Pex14, Peroxisomal membrane protein PEX14 in Mus musculus [Q9R0A0] (entries 1 to 165 of 330)

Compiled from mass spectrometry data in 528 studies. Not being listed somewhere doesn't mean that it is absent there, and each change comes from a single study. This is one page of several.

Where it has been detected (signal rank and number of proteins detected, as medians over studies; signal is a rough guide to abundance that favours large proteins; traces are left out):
- full-grown oocytes | no. 530 of 3200 (2 studies, 420 to 640)
- MII oocytes | no. 680 of 5200 (3 studies, 610 to 930)
- oocytes and preimplantation embryos | no. 500 of 2600 (1 study)
- hepatocytes | no. 700 of 3900 (5 studies, 240 to 2100)
- primary hepatocytes | no. 810 of 4900 (2 studies, 500 to 1100)
- late 2-cell embryo | no. 830 of 5200 (2 studies, 730 to 940)
- late 1-cell embryo | no. 860 of 5200 (2 studies, 670 to 1000)
- oocytes | no. 510 of 1800 (6 studies, 310 to 950)
- spinal cord stem cell cultures | no. 860 of 4900 (1 study)
- liver-recruited macrophages | no. 850 of 4600 (1 study)
- lacrimal gland | no. 490 of 1500 (1 study)
- podocytes | no. 1200 of 7400 (1 study)
- pluripotent stem cells | no. 1200 of 7000 (1 study)
- colon epithelium (Mus musculus with Citrobacter rodentium) | no. 1200 of 6300 (1 study)
- 1-cell embryo | no. 690 of 2000 (2 studies, 510 to 860)
- GT1-7 cells | no. 960 of 3700 (1 study)
- mini-oocytes | no. 1300 of 6000 (1 study)
- gonadal white adipocytes | no. 1500 of 7600 (1 study)
- germinal vesicle oocytes | no. 1000 of 3800 (2 studies, 910 to 1200)
- Neuro-2a cells | no. 1200 of 5200 (4 studies, 720 to 1600)
- mast cells | no. 1400 of 6600 (1 study)
- ML-1 cells | no. 1500 of 7000 (1 study)
- 2-cell embryo | no. 770 of 1800 (2 studies, 690 to 860)
- hematopoietic progenitor cells | no. 1500 of 6600 (1 study)
- 4-cell embryo | no. 750 of 1700 (4 studies, 610 to 970)
- renal proximal tubule cells | no. 830 of 2000 (1 study)
- round spermatids | no. 1500 of 6100 (2 studies)
- spermatocytes | no. 1600 of 7000 (1 study)
- morula | no. 960 of 2400 (4 studies, 930 to 1100)
- 8-cell embryo | no. 850 of 1900 (4 studies, 600 to 1100)
- cerebral microvessels | no. 960 of 2300 (1 study)
- MEF cells | no. 1500 of 5100 (1 study)
- metaphase II oocytes | no. 830 of 1600 (1 study)
- testis | no. 1500 of 5200 (9 studies, middle half 1300 to 1600)
- BMA3.1A7 cells | no. 1600 of 5500 (1 study)
- hepatoma cells | no. 2000 of 8600 (1 study)
- granulosa cells | no. 1200 of 3200 (1 study)
- primary myoblasts | no. 1500 of 5000 (2 studies, 1500 to 1600)
- LM3 cells | no. 1600 of 5800 (1 study)
- dorsal root ganglion | no. 2000 of 7900 (3 studies, 1800 to 2500)
- liver | no. 1600 of 4800 (85 studies, middle half 1300 to 1900)
- embryo | no. 1600 of 5400 (2 studies, 810 to 2500)
- E0771 cells | no. 1700 of 6000 (1 study)
- KP-1 cells | no. 1400 of 3600 (1 study)
- pancreatic cancer organoids | no. 1600 of 5100 (1 study)
- subcutaneous adipose tissue | no. 1800 of 6200 (2 studies, 1400 to 2200)
- spermatogonia | no. 1800 of 5900 (2 studies, 1600 to 2000)
- EpH4 cells | no. 1000 of 1800 (1 study)
- Y1 cells | no. 1400 of 3400 (1 study)
- adipose tissue | no. 1900 of 6500 (1 study)
- cultured microglia | no. 2000 of 7000 (1 study)
- embryonic cerebral cortex | no. 1900 of 6200 (2 studies, 1600 to 2200)
- pancreatic cancer cells | no. 2000 of 7100 (1 study)
- muscle-tendon junction | no. 1400 of 3400 (1 study)
- ovary | no. 2000 of 6900 (2 studies, 1600 to 2400)
- fibroblasts | no. 2000 of 6400 (2 studies, 1600 to 2400)
- C2C12 myotubes | no. 1500 of 3600 (3 studies, 1200 to 1900)
- KPK cells | no. 1500 of 3700 (1 study)
- calvarial osteoblasts | no. 1700 of 4800 (1 study)
- hippocampal neurons | no. 2100 of 7300 (2 studies, 1500 to 2800)
- immortalized bone marrow-derived macrophages | no. 1800 of 5400 (2 studies, 1600 to 2100)
- epididymal white adipose tissue | no. 1900 of 5500 (4 studies, 1500 to 2400)
- colon epithelial cells | no. 1700 of 4700 (5 studies, 1600 to 3400)
- intestine | no. 2200 of 7600 (3 studies, 1300 to 3100)
- pancreatic islets | no. 2200 of 7200 (4 studies, 1700 to 2500)
- small intestine epithelium | no. 1800 of 4900 (1 study)
- brain endothelial cells | no. 1900 of 5500 (3 studies, 950 to 2100)
- visceral adipose tissue | no. 2100 of 6400 (2 studies, 1600 to 2600)
- RAW264.7 cells | no. 1900 of 4900 (5 studies, 980 to 2900)
- IMG microglial cells | no. 2300 of 7700 (2 studies, 2000 to 2600)
- kidney tubules | no. 2100 of 6100 (2 studies, 2000 to 2200)
- Hoxb8-derived macrophages | no. 1900 of 5100 (2 studies, 1800 to 2000)
- CLU177 cells | no. 1700 of 4100 (1 study)
- embryonic fibroblasts | no. 2200 of 6400 (21 studies, middle half 1900 to 2500)
- macrophages | no. 2000 of 5500 (2 studies, 1800 to 2200)
- ventral tegmental area | no. 1600 of 3200 (1 study)
- intestinal organoids | no. 1900 of 4600 (3 studies, 1600 to 2300)
- blastocyst | no. 1800 of 4400 (3 studies, 1100 to 2200)
- tenocytes | no. 2200 of 6200 (1 study)
- diaphragm | no. 2200 of 6100 (1 study)
- intestinal epithelial cells | no. 2400 of 7300 (1 study)
- tendon | no. 1700 of 3600 (1 study)
- primary neurons | no. 2800 of 9200 (1 study)
- RAW264.7 cells (Mus musculus with Streptococcus suis) | no. 1500 of 2800 (1 study)
- colon (Mus musculus with Citrobacter rodentium) | no. 2000 of 4700 (1 study)
- brown adipose tissue | no. 2000 of 4700 (7 studies, 1200 to 2700)
- embryo head | no. 2600 of 7400 (1 study)
- skeletal muscle | no. 2200 of 5200 (4 studies, 1300 to 4300)
- BV-2 cells | no. 2400 of 6200 (3 studies, 1800 to 2800)
- cortical thymic epithelial cells | no. 1600 of 2900 (1 study)
- neural stem cells | no. 2400 of 6500 (2 studies, 2000 to 2800)
- posterior presomitic mesoderm | no. 2600 of 7400 (1 study)
- forebrain | no. 2600 of 7600 (1 study)
- somites | no. 2600 of 7500 (1 study)
- γδT17 cells | no. 2400 of 6100 (1 study)
- Hepa 1-6 cells | no. 2400 of 6100 (2 studies, 1400 to 3400)
- subcutaneous white adipose tissue | no. 2400 of 6100 (3 studies, 2200 to 2700)
- thalamus | no. 3000 of 8800 (1 study)
- pericytes | no. 2200 of 5000 (1 study)
- C2C12 cells | no. 2500 of 6100 (2 studies, 2300 to 2700)
- NIH-3T3 cells | no. 2200 of 4900 (5 studies, 1500 to 2600)
- soleus muscle | no. 2200 of 4800 (5 studies, 1100 to 3300)
- bone marrow-derived macrophages | no. 2500 of 6300 (6 studies, 1600 to 2900)
- anterior presomitic mesoderm | no. 2800 of 7500 (1 study)
- splenic red pulp macrophages | no. 2600 of 6400 (1 study)
- gonadal adipose tissue | no. 2600 of 6400 (1 study)
- B16-F10 cells | no. 2800 of 7400 (1 study)
- femur | no. 2600 of 6200 (1 study)
- retina | no. 2400 of 5300 (8 studies, middle half 1800 to 3100)
- spinal cord | no. 2400 of 5300 (2 studies, 2200 to 2500)
- heart infarct border zone | no. 1700 of 2900 (1 study)
- Hoxb8 progenitor cells | no. 2300 of 4800 (1 study)
- cultured hippocampal neurons | no. 2200 of 4400 (1 study)
- cortical neurons | no. 2500 of 5800 (6 studies, 1700 to 3300)
- microglia | no. 2600 of 6100 (8 studies, middle half 2000 to 3100)
- J774A.1 cells | no. 2600 of 5900 (1 study)
- heart | no. 2300 of 4600 (14 studies, middle half 1900 to 3000)
- cerebral cortex | no. 2600 of 6300 (11 studies, middle half 2000 to 3300)
- frontal cortex | no. 2500 of 5400 (2 studies, 2200 to 2700)
- alveolar macrophages | no. 2100 of 4000 (1 study)
- 3T3-L1 adipocytes | no. 1800 of 3000 (1 study)
- Th2 cells | no. 2800 of 7200 (2 studies, 2500 to 3200)
- kidney | no. 2600 of 5800 (20 studies, middle half 2100 to 2700)
- liver sinusoidal endothelial cells | no. 2700 of 6500 (1 study)
- embryonic stem cells | no. 2400 of 5000 (24 studies, middle half 1900 to 2800)
- peritoneal macrophages | no. 2800 of 6800 (1 study)
- LLC cells | no. 2500 of 5500 (1 study)
- B cells | no. 2800 of 6800 (2 studies, 2100 to 3500)
- cytotoxic T cells | no. 2800 of 6600 (5 studies, 2300 to 3000)
- glomeruli | no. 3400 of 9700 (1 study)
- brain | no. 2600 of 5900 (31 studies, middle half 2100 to 3300)
- striatum | no. 2800 of 6500 (5 studies, 2100 to 3800)
- gastric epithelial cells | no. 2300 of 4400 (1 study)
- lung adenocarcinoma cells | no. 2600 of 5500 (1 study)
- neural retina | no. 2800 of 6200 (2 studies)
- paw skin | no. 2900 of 6900 (2 studies, 2600 to 3300)
- CD8+ T cells | no. 2900 of 6700 (11 studies, middle half 2500 to 3400)
- spinal cord macrophages | no. 3300 of 8400 (1 study)
- hypothalamus | no. 2900 of 6700 (4 studies, 2800 to 4700)
- prefrontal cortex | no. 2800 of 6200 (3 studies, 2700 to 4300)
- ileum | no. 2800 of 6100 (1 study)
- sperm | no. 2300 of 4200 (3 studies, 1600 to 3100)
- gastruloids | no. 2500 of 5000 (1 study)
- muscle satellite cells | no. 1900 of 2700 (1 study)
- dentate gyrus | no. 2500 of 4700 (1 study)
- peritoneal mast cells | no. 2500 of 4700 (1 study)
- activated splenocytes | no. 2600 of 5000 (1 study)
- pelvis | no. 2900 of 6100 (1 study)
- osteoclasts | no. 2200 of 3400 (1 study)
- neuroblastoma tumor | no. 3400 of 8200 (2 studies, 2700 to 4200)
- muscle | no. 2200 of 3500 (1 study)
- head | no. 2900 of 5800 (1 study)
- muscle stem cells | no. 3100 of 6900 (1 study)
- CGR8 cells | no. 2900 of 6000 (1 study)
- quadriceps muscle | no. 2400 of 4200 (2 studies, 2200 to 2700)
- T cells | no. 3100 of 6800 (2 studies, 2600 to 3600)
- blood progenitor cells | no. 3500 of 8300 (1 study)
- forearm bone | no. 3000 of 6400 (1 study)
- Th17 cells | no. 3000 of 6000 (1 study)
- corpus callosum | no. 2700 of 5100 (2 studies, 2600 to 2900)
- lung | no. 3100 of 6600 (10 studies, middle half 2800 to 4000)
- lens | no. 2200 of 3200 (1 study)
- spinal cord neural stem cells | no. 2800 of 5400 (1 study)
- cortex | no. 2500 of 4200 (1 study)
- Pfa1 cells | no. 2500 of 4100 (1 study)